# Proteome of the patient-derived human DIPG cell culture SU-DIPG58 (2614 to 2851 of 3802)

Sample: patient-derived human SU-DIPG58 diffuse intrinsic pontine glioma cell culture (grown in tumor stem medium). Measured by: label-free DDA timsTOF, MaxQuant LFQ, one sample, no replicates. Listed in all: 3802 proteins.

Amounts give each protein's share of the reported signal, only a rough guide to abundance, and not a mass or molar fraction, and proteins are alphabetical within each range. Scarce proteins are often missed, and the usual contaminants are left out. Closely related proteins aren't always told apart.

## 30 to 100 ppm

| Symbol | Description |
| --- | --- |
| AAMP | Angio-associated migratory cell protein |
| AARS2 | Alanine--tRNA ligase, mitochondrial |
| ABHD16A | Phosphatidylserine lipase ABHD16A |
| ACACA | Acetyl-CoA carboxylase 1 |
| ACSL4 | Long-chain-fatty-acid--CoA ligase 4 |
| AFG2A | ATPase family gene 2 protein homolog A |
| AGPS | Alkyldihydroxyacetonephosphate synthase, peroxisomal |
| AKT1 | RAC-alpha serine/threonine-protein kinase |
| ALDH4A1 | Delta-1-pyrroline-5-carboxylate dehydrogenase, mitochondrial |
| ALG2 | Alpha-1,3/1,6-mannosyltransferase ALG2 |
| ALG9 | Alpha-1,2-mannosyltransferase ALG9 |
| ANAPC7 | Anaphase-promoting complex subunit 7 |
| ANO6 | Anoctamin-6 |
| APLP2 | Amyloid beta precursor like protein 2 |
| APPL1 | DCC-interacting protein 13-alpha |
| ARFIP1 | Arfaptin-1 |
| ARHGEF11 | Rho guanine nucleotide exchange factor 11 |
| ARMCX2 | Armadillo repeat-containing X-linked protein 2 |
| ARPIN | Arpin |
| ARSB | Arylsulfatase B |
| ATAD1 | Outer mitochondrial transmembrane helix translocase |
| ATG5 | Autophagy protein 5 |
| ATM | Serine-protein kinase ATM |
| ATP6V0A1 | V-type proton ATPase 116 kDa subunit a 1 |
| ATP6V1C1 | V-type proton ATPase subunit C 1 |
| ATPAF1 | ATP synthase mitochondrial F1 complex assembly factor 1 |
| ATXN2 | Ataxin-2 |
| B2M | Beta-2-microglobulin |
| B4GAT1 | Beta-1,4-glucuronyltransferase 1 |
| BCAS2 | Pre-mRNA-splicing factor SPF27 |
| BGN | Biglycan |
| BPNT2 | Golgi-resident adenosine 3',5'-bisphosphate 3'-phosphatase |
| CAP2 | Adenylyl cyclase-associated protein 2 |
| CAV1/CAV3 | Caveolin-1 |
| CBL | E3 ubiquitin-protein ligase CBL |
| CDK9 | Cyclin-dependent kinase 9 |
| CEP170 | Centrosomal protein of 170 kDa |
| CHD3 | Chromodomain-helicase-DNA-binding protein 3 |
| CHD8 | Chromodomain-helicase-DNA-binding protein 8 |
| CHMP1A | Charged multivesicular body protein 1a |
| CLIP2 | CAP-Gly domain-containing linker protein 2 |
| CLPB | Mitochondrial disaggregase |
| CLUH | Clustered mitochondria protein homolog |
| CNOT2 | CCR4-NOT transcription complex subunit 2 |
| COG5 | Conserved oligomeric Golgi complex subunit 5 |
| COL12A1 | Collagen alpha-1(XII) chain |
| COL4A1 | Collagen alpha-1(IV) chain |
| COL6A2 | Collagen alpha-2(VI) chain |
| CPPED1 | Serine/threonine-protein phosphatase CPPED1 |
| CRK | Adapter molecule crk |
| CSGALNACT1 | Chondroitin sulfate N-acetylgalactosaminyltransferase 1 |
| CWF19L1 | CWF19-like protein 1 |
| CYFIP2 | Cytoplasmic FMR1-interacting protein 2 |
| CYP27A1 | Sterol 26-hydroxylase, mitochondrial |
| DCUN1D5 | DCN1-like protein 5 |
| DECR2 | Peroxisomal 2,4-dienoyl-CoA reductase [(3E)-enoyl-CoA-producing] |
| DERA | Deoxyribose-phosphate aldolase |
| DGKA | Diacylglycerol kinase alpha |
| DHX16 | Pre-mRNA-splicing factor ATP-dependent RNA helicase DHX16 |
| DIS3 | Exosome complex exonuclease RRP44 |
| DNAJA2 | DnaJ homolog subfamily A member 2 |
| DNAJC2 | DnaJ homolog subfamily C member 2 |
| DNAJC3 | DnaJ homolog subfamily C member 3 |
| DNMT1 | DNA (cytosine-5)-methyltransferase 1 |
| DOLPP1 | Dolichyldiphosphatase 1 |
| DRAP1 | Dr1-associated corepressor |
| DUS3L | tRNA-dihydrouridine(47) synthase [NAD(P)(+)]-like |
| DYNLL2 | Dynein light chain 2, cytoplasmic |
| EIF1AX/EIF1AY | Eukaryotic translation initiation factor 1A, X-chromosomal |
| EIF2D | Eukaryotic translation initiation factor 2D |
| EP400 | E1A-binding protein p400 |
| EPS8 | Epidermal growth factor receptor kinase substrate 8 |
| ERLEC1 | Endoplasmic reticulum lectin 1 |
| ERO1B | ERO1-like protein beta |
| EXOC4 | Exocyst complex component 4 |
| FAM50A | Protein FAM50A |
| FANCI | Fanconi anemia group I protein |
| FGFBP3 | Fibroblast growth factor-binding protein 3 |
| FNTA | Protein farnesyltransferase/geranylgeranyltransferase type-1 subunit alpha |
| FNTB | Protein farnesyltransferase subunit beta |
| FRYL | Protein furry homolog-like |
| FUCA2 | Plasma alpha-L-fucosidase |
| FXN | Frataxin, mitochondrial |
| GABARAP | Gamma-aminobutyric acid receptor-associated protein |
| GAK | Cyclin-G-associated kinase |
| GALE | UDP-glucose 4-epimerase |
| GALNT1 | Polypeptide N-acetylgalactosaminyltransferase 1 |
| GBF1 | Golgi-specific brefeldin A-resistance guanine nucleotide exchange factor 1 |
| GCA | Grancalcin |
| GET4 | Golgi to ER traffic protein 4 homolog |
| GIGYF2 | GRB10-interacting GYF protein 2 |
| GNB4 | Guanine nucleotide-binding protein subunit beta-4 |
| GNE | Bifunctional UDP-N-acetylglucosamine 2-epimerase/N-acetylmannosamine kinase |
| GOLGA2 | Golgin subfamily A member 2 |
| GOLGB1 | Golgin subfamily B member 1 |
| GOLPH3 | Golgi phosphoprotein 3 |
| GRWD1 | Glutamate-rich WD repeat-containing protein 1 |
| GTF3C3 | General transcription factor 3C polypeptide 3 |
| GTPBP6 | Putative GTP-binding protein 6 |
| GXYLT1 | Glucoside xylosyltransferase 1 |
| GYG2 | Glycogenin-2 |
| HBS1L | HBS1-like protein |
| HDAC3 | Histone deacetylase 3 |
| HDHD2 | Haloacid dehalogenase-like hydrolase domain-containing protein 2 |
| IFIT5 | Interferon-induced protein with tetratricopeptide repeats 5 |
| INTS3 | Integrator complex subunit 3 |
| IRF2BP2 | Interferon regulatory factor 2-binding protein 2 |
| ISOC1 | Isochorismatase domain-containing protein 1 |
| IST1 | IST1 homolog |
| ITGA7 | Integrin alpha-7 |
| ITPR1 | Inositol 1,4,5-trisphosphate-gated calcium channel ITPR1 |
| ITPRID2 | Protein ITPRID2 |
| JAM2 | Junctional adhesion molecule B |
| KDM3B | Lysine-specific demethylase 3B |
| KIAA2013 | Uncharacterized protein KIAA2013 |
| KIF5C | Kinesin heavy chain isoform 5C |
| KPNA6 | Importin subunit alpha-7 |
| KYAT1 | Kynurenine--oxoglutarate transaminase 1 |
| LACTB2 | Endoribonuclease LACTB2 |
| LAMTOR5 | Ragulator complex protein LAMTOR5 |
| LANCL1 | Glutathione S-transferase LANCL1 |
| LARP4B | La-related protein 4B |
| LEO1 | RNA polymerase-associated protein LEO1 |
| LNPEP | Leucyl-cystinyl aminopeptidase |
| LPCAT1 | Lysophosphatidylcholine acyltransferase 1 |
| LRBA | Lipopolysaccharide-responsive and beige-like anchor protein |
| LSM1 | U6 snRNA-associated Sm-like protein LSm1 |
| LSM14B | Protein LSM14 homolog B |
| LSM3 | U6 snRNA-associated Sm-like protein LSm3 |
| MAD1L1 | Mitotic spindle assembly checkpoint protein MAD1 |
| MAP2K3 | Dual specificity mitogen-activated protein kinase kinase 3 |
| MAPKAPK2 | MAP kinase-activated protein kinase 2 |
| MBOAT7 | Membrane-bound acylglycerophosphatidylinositol O-acyltransferase MBOAT7 |
| MDK | Midkine |
| MEAK7 | MTOR-associated protein MEAK7 |
| MED12 | Mediator of RNA polymerase II transcription subunit 12 |
| MED4 | Mediator of RNA polymerase II transcription subunit 4 |
| MEMO1 | Protein MEMO1 |
| METAP2 | Methionine aminopeptidase 2 |
| METTL1 | tRNA (guanine-N(7)-)-methyltransferase |
| METTL26 | Methyltransferase-like 26 |
| MFN1 | Mitofusin-1 |
| MLLT1 | Protein ENL |
| MRPL3 | Large ribosomal subunit protein uL3m |
| MRPL30 | Large ribosomal subunit protein uL30m |
| MRPL40 | Large ribosomal subunit protein mL40 |
| MRPS33 | Small ribosomal subunit protein mS33 |
| MRPS6 | Small ribosomal subunit protein bS6m |
| MYO1B | Unconventional myosin-Ib |
| NAA50 | N-alpha-acetyltransferase 50 |
| NAPB | Beta-soluble NSF attachment protein |
| NBAS | NBAS subunit of NRZ tethering complex |
| NCAPG | Condensin complex subunit 3 |
| NEMF | Ribosome quality control complex subunit NEMF |
| NENF | Neudesin |
| NLRX1 | NLR family member X1 |
| NME3 | Nucleoside diphosphate kinase 3 |
| NRDC | Nardilysin |
| NUP58 | Nucleoporin p58/p45 |
| NXN | Nucleoredoxin |
| OSBPL9 | Oxysterol-binding protein-related protein 9 |
| OSGEP | tRNA N6-adenosine threonylcarbamoyltransferase |
| OSTF1 | Osteoclast-stimulating factor 1 |
| PARN | Poly(A)-specific ribonuclease PARN |
| PBDC1 | Protein PBDC1 |
| PBRM1 | Protein polybromo-1 |
| PBXIP1 | Pre-B-cell leukemia transcription factor-interacting protein 1 |
| PCBP4 | Poly(rC)-binding protein 4 |
| PDCD10 | Programmed cell death protein 10 |
| PFKFB2 | 6-phosphofructo-2-kinase/fructose-2,6-bisphosphatase 2 |
| PIP4K2A | Phosphatidylinositol 5-phosphate 4-kinase type-2 alpha |
| PKN2 | Serine/threonine-protein kinase N2 |
| POLG | DNA polymerase subunit gamma-1 |
| POLR1G | DNA-directed RNA polymerase I subunit RPA34 |
| POLR2E | DNA-directed RNA polymerases I, II, and III subunit RPABC1 |
| POLR3A | DNA-directed RNA polymerase III subunit RPC1 |
| POLR3F | DNA-directed RNA polymerase III subunit RPC6 |
| PREB | Guanine nucleotide-exchange factor SEC12 |
| PRELP | Prolargin |
| PRKAG1 | 5'-AMP-activated protein kinase subunit gamma-1 |
| PRPF39 | Pre-mRNA-processing factor 39 |
| PSMB8 | Proteasome subunit beta type-8 |
| PTGR1 | Prostaglandin reductase 1 |
| PTGR3 | Prostaglandin reductase 3 |
| PURB | Transcriptional regulator protein Pur-beta |
| QRSL1 | Glutamyl-tRNA(Gln) amidotransferase subunit A, mitochondrial |
| RAB3GAP2 | Rab3 GTPase-activating protein non-catalytic subunit |
| RABGAP1 | Rab GTPase-activating protein 1 |
| RALY | RNA-binding protein Raly |
| RASAL1 | RasGAP-activating-like protein 1 |
| RBM10 | RNA-binding protein 10 |
| RBM15 | RNA-binding protein 15 |
| RCC1L | RCC1-like G exchanging factor-like protein |
| RDH14 | Retinol dehydrogenase 14 |
| RELA | Transcription factor p65 |
| RFC1 | Replication factor C subunit 1 |
| RHOG | Rho-related GTP-binding protein RhoG |
| RRM2 | Ribonucleoside-diphosphate reductase subunit M2 |
| RRP12 | RRP12-like protein |
| RRP1B | Ribosomal RNA processing protein 1 homolog B |
| RWDD1 | RWD domain-containing protein 1 |
| SAP30 | Histone deacetylase complex subunit SAP30 |
| SEC14L2 | SEC14-like protein 2 |
| SEC23IP | SEC23-interacting protein |
| SENP3 | Sentrin-specific protease 3 |
| SHC1 | SHC-transforming protein 1 |
| SKP1 | S-phase kinase-associated protein 1 |
| SNW1 | SNW domain-containing protein 1 |
| SNX6 | Sorting nexin-6 |
| SOAT1 | Sterol O-acyltransferase 1 |
| SPATS2L | SPATS2-like protein |
| SPON1 | Spondin-1 |
| SQLE | Squalene monooxygenase |
| STK11IP | Serine/threonine-protein kinase 11-interacting protein |
| STRN | Striatin |
| SUOX | Sulfite oxidase, mitochondrial |
| SUPT5H | Transcription elongation factor SPT5 |
| SYAP1 | Synapse-associated protein 1 |
| TIMM13 | Mitochondrial import inner membrane translocase subunit Tim13 |
| TMEM186 | Transmembrane protein 186 |
| TMEM209 | Transmembrane protein 209 |
| TMEM256 | Transmembrane protein 256 |
| TMEM65 | Transmembrane protein 65 |
| TRABD | TraB domain-containing protein |
| TRAPPC4 | Trafficking protein particle complex subunit 4 |
| TRMT5 | tRNA (guanine(37)-N(1))-methyltransferase |
| TRMT61A | tRNA (adenine(58)-N(1))-methyltransferase catalytic subunit TRMT61A |
| TRMT61B | tRNA (adenine(58)-N(1))-methyltransferase, mitochondrial |
| USP47 | Ubiquitin carboxyl-terminal hydrolase 47 |
| VIRMA | Protein virilizer homolog |
| VPS25 | Vacuolar protein-sorting-associated protein 25 |
| VTI1B | Vesicle transport through interaction with t-SNAREs homolog 1B |
| XAB2 | Pre-mRNA-splicing factor SYF1 |
| YTHDF1 | YTH domain-containing family protein 1 |
| YY1 | Transcriptional repressor protein YY1 |
| ZC3HC1 | Zinc finger C3HC-type protein 1 |
| ZMYND8 | MYND-type zinc finger-containing chromatin reader ZMYND8 |
| ZRANB2 | Zinc finger Ran-binding domain-containing protein 2 |